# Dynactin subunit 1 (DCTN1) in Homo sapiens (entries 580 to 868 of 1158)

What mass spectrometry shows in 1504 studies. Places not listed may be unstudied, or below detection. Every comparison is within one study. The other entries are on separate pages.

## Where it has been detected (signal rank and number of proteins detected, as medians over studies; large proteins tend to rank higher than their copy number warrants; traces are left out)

* iPS cells  rank 970 of 3400 (5 studies, 830 to 2000)
* amygdala  rank 700 of 1700 (1 study)
* hematopoietic stem cells  rank 1000 of 3500 (1 study)
* vertebra bone marrow  rank 1200 of 5400 (1 study)
* LN-229 cells  rank 750 of 2000 (2 studies, 400 to 1100)
* H1299 cells  rank 1500 of 7300 (3 studies, 1300 to 2000)
* epithelium overlying fibroblastic foci  rank 850 of 2500 (1 study)
* VCaP cells  rank 1300 of 6300 (2 studies, 980 to 1700)
* induced pluripotent stem cells  rank 1400 of 7000 (20 studies, middle half 970 to 1700)
* LNCaP cells  rank 1200 of 5000 (8 studies, middle half 930 to 1400)
* esophagus  rank 900 of 2800 (6 studies, 360 to 1800)
* skeletal muscle organoids  rank 520 of 920 (1 study)
* THP-1 cells (Homo sapiens with Mycobacterium marinum)  rank 950 of 3100 (1 study)
* intrahepatic cholangiocarcinoma cell lines  rank 880 of 2700 (1 study)
* LGG275 astrocytoma cells  rank 1300 of 5300 (1 study)
* BEAS-2B cells  rank 1200 of 5100 (2 studies, 980 to 1500)
* PeTa cells  rank 1100 of 3700 (1 study)
* MOLT-16 cells  rank 1000 of 3400 (1 study)
* H1975 cells  rank 950 of 3000 (1 study)
* HFF cells infected with parasites (Toxoplasma gondii with Homo sapiens)  rank 1100 of 4000 (1 study)
* 786-O cells  rank 810 of 2200 (1 study)
* HPB-ALL cells  rank 1000 of 3200 (1 study)
* AML blasts  rank 1300 of 5800 (2 studies, 1000 to 1700)
* HEK293T cells (Homo sapiens with Human immunodeficiency virus 1)  rank 520 of 890 (1 study)
* kidney organoids  rank 1100 of 3800 (2 studies, 990 to 1200)
* triple-negative breast cancer cells  rank 830 of 2300 (1 study)
* OMM2.5 cells  rank 1000 of 3400 (1 study)
* skeletal muscle  rank 810 of 2100 (14 studies, middle half 640 to 1100)
* CD8+ CAR-T cells  rank 1400 of 6400 (1 study)
* CCRF-CEM cells  rank 1100 of 3600 (1 study)
* fibroblastic foci  rank 780 of 2000 (2 studies, 670 to 900)
* ACH-3P cells  rank 890 of 2600 (1 study)
* T47D cells  rank 1100 of 4300 (8 studies, middle half 580 to 1500)
* MCF10A cells  rank 1200 of 4500 (10 studies, middle half 870 to 1800)
* germinal vesicle oocytes  rank 1400 of 6000 (1 study)
* bone marrow  rank 1100 of 3800 (2 studies, 820 to 1400)
* urinary bladder  rank 1200 of 4600 (1 study)
* Ramos cells  rank 1200 of 4500 (5 studies, 630 to 1700)
* amnion  rank 810 of 2100 (1 study)
* SW620 cells  rank 1400 of 6500 (5 studies, 670 to 1900)
* placenta  rank 710 of 1600 (1 study)
* soleus muscle  rank 1200 of 4700 (2 studies, 1100 to 1300)
* neural stem cells  rank 1600 of 8400 (2 studies, 1300 to 1900)
* 22Rv1 cells  rank 1300 of 5100 (8 studies, middle half 740 to 2000)
* HMC3 cells  rank 1600 of 8100 (2 studies, 1200 to 2000)
* NCI-H2030 cells  rank 1300 of 5600 (2 studies, 1000 to 1700)
* KM12C cells  rank 1500 of 6800 (1 study)
* cardiac fibroblasts  rank 1000 of 3200 (2 studies, 480 to 1600)
* DU145 cells  rank 1400 of 6200 (2 studies, 1400 to 1500)
* OPM-2 cells  rank 1600 of 8100 (1 study)
* OCI cells  rank 960 of 2900 (1 study)
* conventional CD4+ T cells  rank 980 of 3000 (1 study)
* Caki-1 cells  rank 950 of 2800 (2 studies, 710 to 1200)
* VM-Cub-1 cells  rank 880 of 2400 (1 study)
* A431/CCKBR cells  rank 1100 of 3500 (1 study)
* RPMI-8226 cells  rank 1400 of 6200 (2 studies, 740 to 2100)
* tear fluid  rank 940 of 2700 (6 studies, 380 to 1900)
* skeletal muscle fibers  rank 870 of 2300 (6 studies, 700 to 1400)
* ventricular zone  rank 930 of 2600 (1 study)
* Huh7 xenograft tumor (Homo sapiens with Mus musculus)  rank 1200 of 4400 (1 study)
* PANC-1 and stellate cell co-culture  rank 860 of 2200 (1 study)
* SK-HEP-1 cells  rank 1100 of 3600 (1 study)
* intervertebral disc  rank 690 of 1400 (1 study)
* mobilized peripheral blood CD34+ cells  rank 1700 of 8300 (1 study)
* epithelial cells  rank 990 of 2900 (1 study)
* THP-1 cells (Homo sapiens with Semliki Forest virus)  rank 1300 of 4900 (1 study)
* P12-ICHIKAWA cells  rank 1100 of 3300 (1 study)
* T cells  rank 1100 of 3700 (7 studies, 760 to 1200)
* pelvis  rank 1400 of 5400 (1 study)
* entorhinal cortex  rank 1300 of 4800 (1 study)
* SUIT-2 cells  rank 900 of 2300 (2 studies, 860 to 930)
* HK-2 cells  rank 1300 of 4600 (2 studies, 1100 to 1500)
* CD3+ T cells  rank 1000 of 3100 (1 study)
* small airway  rank 970 of 2600 (1 study)
* regulatory T cells  rank 1100 of 3100 (1 study)
* bone marrow reticulocytes  rank 790 of 1700 (1 study)
* sonicate fluid  rank 990 of 2700 (1 study)
* testicular peritubular cells  rank 960 of 2600 (2 studies, 800 to 1100)
* 2102Ep cells  rank 1100 of 3200 (1 study)
* Calu-3 cells (Homo sapiens with Severe acute respiratory syndrome coronavirus 2)  rank 1600 of 7400 (4 studies, 500 to 2200)
* H1792 cells  rank 1000 of 2900 (1 study)
* 451Lu cells  rank 1200 of 4000 (1 study)
* iPSC-derived skeletal muscle cells  rank 650 of 1200 (1 study)
* NCI-H660 cells  rank 1900 of 9500 (1 study)
* HT-1080 cells  rank 1400 of 5000 (5 studies, 590 to 1800)
* thrombus  rank 810 of 1800 (2 studies, 560 to 1100)
* MV4-11 cells  rank 1500 of 6300 (6 studies, 870 to 2100)
* exocrine pancreas  rank 1500 of 5800 (2 studies, 1400 to 1500)
* leukemic stem/progenitor cells  rank 1700 of 7800 (1 study)
* Hs 766T cells  rank 940 of 2400 (2 studies, 940 to 950)
* SK-BR-3 cells  rank 1400 of 5600 (3 studies, 750 to 1900)
* 2-cell embryo  rank 1500 of 6100 (1 study)
* prostate tumor xenograft  rank 750 of 1500 (1 study)
* mature scar  rank 730 of 1400 (1 study)
* RT-112 cells  rank 980 of 2600 (2 studies, 590 to 1400)
* skull  rank 1300 of 4200 (2 studies, 1200 to 1300)
* PL45 cells  rank 970 of 2500 (1 study)
* carotid artery  rank 910 of 2200 (1 study)
* mammary xenograft tumor (Homo sapiens with Mus musculus)  rank 1800 of 8100 (1 study)
* KM12SM cells  rank 1600 of 6700 (1 study)
* MelJuSo cells  rank 1400 of 5000 (2 studies, 910 to 1900)
* epidermis of skin equivalent  rank 1200 of 3700 (1 study)
* CD4+ T cells  rank 1700 of 7700 (3 studies, 820 to 4100)
* LUHMES cells  rank 1400 of 4700 (2 studies, 910 to 1800)
* HMEC-1 cells  rank 1100 of 3300 (1 study)
* HEK293T cells (Homo sapiens with Human immunodeficiency virus 2)  rank 560 of 820 (1 study)
* SW1463 cells  rank 1800 of 8600 (1 study)
* RH36 cells  rank 1300 of 4300 (1 study)
* epidermal keratinocytes  rank 1000 of 2600 (2 studies, 820 to 1200)
* NUGC cells  rank 950 of 2200 (1 study)
* mural thrombus  rank 840 of 1700 (1 study)
* lung alveoli  rank 830 of 1700 (1 study)
* pancreatic ductal adenocarcinoma xenograft (Homo sapiens with Mus musculus)  rank 1100 of 2800 (1 study)
* HEL cells  rank 1500 of 5500 (1 study)
* patient-derived glioblastoma cells  rank 1300 of 4100 (1 study)
* MKN cells  rank 960 of 2200 (1 study)
* primary hepatocytes  rank 1400 of 4900 (3 studies, 1100 to 2100)
* colorectal cancer organoids  rank 1600 of 6200 (3 studies, 780 to 1600)
* HPAF-II cells  rank 1100 of 2700 (3 studies, 990 to 1300)
* gingival crevicular fluid (Homo sapiens with microbial community)  rank 1000 of 2500 (1 study)
* HGEK-16 gingival keratinocytes (Homo sapiens with Aggregatibacter actinomycetemcomitans)  rank 1200 of 3300 (1 study)
* circulating osteoprogenitor cells  rank 1100 of 2900 (1 study)
* myocardium  rank 1100 of 2800 (1 study)
* C1R cells  rank 990 of 2200 (1 study)
* C3A cells  rank 1200 of 3400 (1 study)
* SUP-T1 cells  rank 1100 of 2700 (2 studies, 940 to 1200)
* right atrial appendage  rank 1300 of 3900 (1 study)
* nasal secretions  rank 780 of 1400 (1 study)
* LP-1 cells  rank 1900 of 8100 (1 study)
* MFM223 and MDA-MB-231 cells  rank 1700 of 6900 (1 study)
* CFPAC-1 cells  rank 980 of 2200 (2 studies, 970 to 990)
* SUIT-2.028 cells  rank 880 of 1700 (1 study)
* MDA-MB-415 cells  rank 1300 of 4000 (1 study)
* imBMEP-A cells  rank 1300 of 3500 (1 study)
* liver  rank 1500 of 4700 (19 studies, middle half 1000 to 1800)
* proximal colon  rank 840 of 1600 (1 study)
* SK-MEL-239 cells  rank 1500 of 4700 (1 study)
* H292 cells  rank 870 of 1700 (1 study)
* PC-3 and PC-3M cells  rank 1100 of 2600 (1 study)
* iPSC-derived midbrain progenitor cells  rank 1700 of 6700 (1 study)
* kidney tubules  rank 1500 of 5000 (1 study)
* ascending colon  rank 1000 of 2300 (1 study)
* limbal epithelial stem cells  rank 1400 of 4100 (1 study)
* transplanted colon organoids  rank 1500 of 4700 (1 study)
* chronic lymphocytic leukemia cells  rank 1300 of 3800 (3 studies, 760 to 2100)
* sputum  rank 920 of 1800 (1 study)
* A431 cells  rank 1900 of 7900 (3 studies, 1600 to 2900)
* endometrium  rank 1400 of 4000 (1 study)
* NLF cells  rank 1300 of 3600 (1 study)
* NCI-H23 cells  rank 1600 of 5400 (2 studies, 1500 to 1700)
* MUTZ-3 cells  rank 1400 of 4200 (1 study)
* RD cells (Homo sapiens with Enterovirus A71)  rank 1100 of 2600 (1 study)
* teratoma  rank 1300 of 3400 (1 study)
* NT2 cells  rank 1700 of 6100 (2 studies, 1500 to 2000)
* HepG2 cells  rank 1700 of 5800 (21 studies, middle half 880 to 2000)
* THP-1 macrophages  rank 1500 of 4800 (8 studies, middle half 1300 to 2000)
* Capan-2 cells  rank 1100 of 2400 (3 studies, 970 to 1300)
* SNU-475 cells  rank 710 of 1000 (1 study)
* OV81.2 cells  rank 1900 of 7200 (1 study)
* THP-1 cells  rank 1500 of 4400 (20 studies, middle half 1000 to 2000)
* perirhinal cortex  rank 1600 of 4900 (1 study)
* induced hepatocytes  rank 1700 of 5900 (1 study)
* trophectoderm-like cells  rank 2100 of 8600 (1 study)
* differentiated SH-SY5Y cells  rank 820 of 1300 (1 study)
* reticulocytes  rank 770 of 1200 (1 study)
* MOLM-13 cells  rank 1600 of 4800 (4 studies, 880 to 2600)
* terminal ileum  rank 880 of 1500 (1 study)
* esophageal epithelium  rank 1100 of 2500 (1 study)
* pheochromocytoma cells  rank 1400 of 3600 (1 study)
* CD8+ T cell clones  rank 1200 of 2800 (1 study)
* myotubes  rank 1100 of 2500 (3 studies, 510 to 1400)
* distal colon  rank 900 of 1600 (1 study)
* A375R cells  rank 1700 of 5600 (1 study)
* Calu-3 cells  rank 2000 of 7400 (2 studies, 1700 to 2200)
* cardiac microtissue  rank 1300 of 3300 (1 study)
* OVSAHO cells  rank 1600 of 5000 (1 study)
* lung airway cells  rank 890 of 1500 (1 study)
* CD8+ T cells  rank 1200 of 2600 (3 studies, 920 to 1500)
* H460 cells  rank 1600 of 4800 (2 studies, 1500 to 1700)
* bronchoalveolar lavage fluid  rank 1000 of 2000 (3 studies, 740 to 1300)
* HGEK-16 gingival keratinocytes (Homo sapiens with Aggregatibacter aphrophilus with Aggregatibacter actinomycetemcomitans)  rank 1300 of 3300 (1 study)
* HGEK-16 gingival keratinocytes  rank 1300 of 3100 (1 study)
* jejunal enterocytes  rank 1900 of 6200 (1 study)
* tumor interstitial fluid  rank 1100 of 2200 (1 study)
* left ventricle myocardium  rank 1200 of 2700 (2 studies, 600 to 1900)
* skin tumor  rank 1900 of 6500 (1 study)
* SF188 cells  rank 1200 of 2800 (1 study)
* colorectal adenoma  rank 1700 of 5200 (2 studies, 1500 to 1900)
* OMM2.3 cells  rank 1400 of 3300 (1 study)
* RMG-1 cells  rank 1200 of 2500 (1 study)
* HGEK-16 gingival keratinocytes (Homo sapiens with Aggregatibacter aphrophilus)  rank 1400 of 3300 (1 study)
* JHOC-5 cells  rank 2000 of 6900 (2 studies, 1600 to 2300)
* liver metastasis  rank 2000 of 7000 (1 study)
* monocytes (Homo sapiens with Zika virus)  rank 1300 of 2800 (1 study)
* air-liquid interface bronchial epithelial cultures (Homo sapiens with Rhinovirus C)  rank 1100 of 1900 (1 study)
* SK-N-BE(2)-C cells  rank 1700 of 4700 (1 study)
* heart  rank 1300 of 2800 (5 studies, 500 to 1500)
* OVCAR-3 cells  rank 2300 of 8700 (2 studies, 1500 to 3100)
* gingiva  rank 930 of 1400 (1 study)
* menstrual blood-derived mesenchymal stem cells  rank 880 of 1300 (1 study)
* umbilical cord blood  rank 1100 of 2200 (1 study)
* Merkel cell carcinoma xenograft tumor (Homo sapiens with Mus musculus)  rank 2500 of 11000 (1 study)
* ovary  rank 1500 of 3600 (2 studies, 1400 to 1600)
* melanoma tumor  rank 1300 of 2700 (1 study)
* iPSC-derived cardiomyocyte differentiation culture  rank 1600 of 4400 (1 study)
* NIH:OVCAR-3 cells  rank 1700 of 4900 (1 study)
* temporal artery  rank 1600 of 4200 (1 study)
* HCC1937 cells  rank 1600 of 4100 (1 study)
* drain fluid  rank 970 of 1500 (1 study)
* CA1 region of hippocampus  rank 1900 of 5300 (1 study)
* bile duct  rank 1700 of 4600 (1 study)
* 143B cells  rank 1700 of 4500 (1 study)
* intestinal organoid monolayers (Homo sapiens with microbial community)  rank 2000 of 6300 (1 study)
* jejunal enteroids  rank 2100 of 6700 (1 study)
* alveolar type 2 epithelial cells  rank 1300 of 2600 (1 study)
* CaOV3 cells  rank 1800 of 5000 (1 study)
* anus  rank 1300 of 2600 (1 study)
* uterine fluid  rank 1300 of 2400 (1 study)
* jejunal mucosa  rank 2100 of 6400 (1 study)
* olfactory mucosa  rank 1500 of 3300 (1 study)
* seminal vesicle  rank 1100 of 1800 (1 study)
* KURAMOCHI cells  rank 1900 of 5100 (1 study)
* BE(2)-C cells  rank 1900 of 5400 (2 studies, 1500 to 2400)
* lymph node  rank 1200 of 2000 (1 study)
* CHLA-266 cells  rank 1400 of 2700 (1 study)
* type 2 skeletal muscle fibers  rank 1100 of 1900 (1 study)
* AML cells  rank 2000 of 5800 (4 studies, 510 to 2600)
* CuFi-5 cells  rank 1600 of 3700 (1 study)
* pancreatic cancer cells  rank 2100 of 6300 (3 studies, 680 to 2100)
* UMRC-2 cells  rank 1300 of 2400 (1 study)
* ES-2 cells  rank 1900 of 4800 (1 study)
* Huh-7 Lunet cells  rank 1400 of 2700 (1 study)
* HCT-15 cells  rank 2100 of 5900 (2 studies, 1200 to 2900)
* ChiPS4 cells  rank 1700 of 3900 (1 study)
* surgical drain fluid  rank 1100 of 1700 (1 study)
* tumor-associated macrophages  rank 1900 of 4700 (2 studies, 860 to 2900)
* prostate  rank 1400 of 2500 (3 studies, 830 to 1500)
* A2780 cells  rank 2400 of 7300 (3 studies, 2300 to 2600)
* occipital artery  rank 1800 of 4200 (1 study)
* CD4+ CAR-T cells  rank 2000 of 5100 (1 study)
* AGS cells  rank 2000 of 5300 (3 studies, 1700 to 2300)
* N/TERT-1 keratinocytes  rank 2400 of 6900 (1 study)
* hepatocytes  rank 1800 of 4100 (7 studies, 1300 to 2400)
* H441 cells  rank 2500 of 7700 (2 studies, 2400 to 2700)
* NCI-H292 cells  rank 1300 of 2000 (1 study)
* type 1 skeletal muscle fibers  rank 1300 of 1900 (1 study)
* IMR-32 cells  rank 1600 of 3200 (1 study)
* pluripotent stem cells  rank 2200 of 5600 (1 study)
* IGROV1 cells  rank 2100 of 5200 (1 study)
* BT12 cells  rank 1500 of 2400 (1 study)
* hepatocyte spheroids  rank 1700 of 3200 (3 studies, 1600 to 1800)
* BeWo b30 cells  rank 1900 of 4000 (1 study)
* CHP-212 cells  rank 1300 of 1900 (1 study)
* HepaRG cells  rank 1500 of 2400 (1 study)
* blastocyst  rank 2300 of 5800 (1 study)
* diffuse intrinsic pontine glioma cells  rank 1600 of 2600 (1 study)
* THP-1 macrophages (Homo sapiens with Vaccinia virus)  rank 2600 of 7200 (1 study)
* HD-MB03 cells  rank 2100 of 4300 (2 studies, 1600 to 2500)
* choroid plexus organoids  rank 2500 of 6300 (1 study)
* WM-266-4 cells  rank 1600 of 2500 (1 study)
* colon cancer cells  rank 2500 of 6100 (1 study)
* intestine  rank 1700 of 2600 (1 study)
* MKN45 cells  rank 1700 of 2400 (1 study)
* NCH82 cells  rank 1700 of 2600 (1 study)
* monocyte-derived mature dendritic cells  rank 2500 of 3800 (1 study)
* monocyte-derived mature dendritic cells (Homo sapiens with Human alphaherpesvirus 1)  rank 2600 of 3900 (1 study)
* mature monocyte-derived dendritic cells (Homo sapiens with human herpesvirus 2)  rank 2600 of 3800 (1 study)
* OV231 cells  rank 3600 of 7200 (1 study)
* PEO1 cells  rank 3500 of 6300 (1 study)

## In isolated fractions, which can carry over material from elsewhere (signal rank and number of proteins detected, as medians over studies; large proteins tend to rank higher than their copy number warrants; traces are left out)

* iPSC-derived cortical neurons, insoluble fraction  rank 59 of 3200 (1 study)
* subventricular zone, extracellular matrix  rank 38 of 700 (1 study)
* MDA-MB-231 cells, sheddome supernatant  rank 74 of 2100 (1 study)
* fibroblasts, cytosol  rank 140 of 6100 (1 study)
* fibroblasts, cytosol (Homo sapiens with Murine respirovirus)  rank 160 of 5900 (1 study)
* cerebral cortex, synaptoneurosomes  rank 160 of 5400 (1 study)
* angular gyrus, sarkosyl-insoluble fraction  rank 240 of 7500 (1 study)
* fetal cortex cerebroids, insoluble extracellular matrix fraction  rank 140 of 2500 (1 study)
* spinal cord, synaptoneurosomes  rank 230 of 5500 (1 study)
* fetal cortex cerebroids, soluble ECM fraction  rank 180 of 2800 (1 study)
* brain, sarkosyl-insoluble fraction  rank 180 of 2500 (1 study)
* KE-37 cells, centrosomes  rank 200 of 3000 (1 study)
* substantia nigra pars compacta, neuromelanin granules  rank 120 of 1200 (1 study)
* cerebral cortex, sarkosyl-insoluble fraction  rank 160 of 1800 (1 study)
* HBEC34-KT cells, culture medium  rank 270 of 5000 (1 study)
* Jurkat cells, extracellular vesicles  rank 230 of 3100 (2 studies, 180 to 280)
* angular gyrus, Sarkosyl-soluble fraction  rank 280 of 4000 (1 study)
* fibroblasts, organelles (Homo sapiens with Murine respirovirus)  rank 370 of 6700 (1 study)
* breast fibroblasts, extracellular vesicles  rank 150 of 1100 (1 study)
* cerebral cortex, microvessels  rank 360 of 6100 (1 study)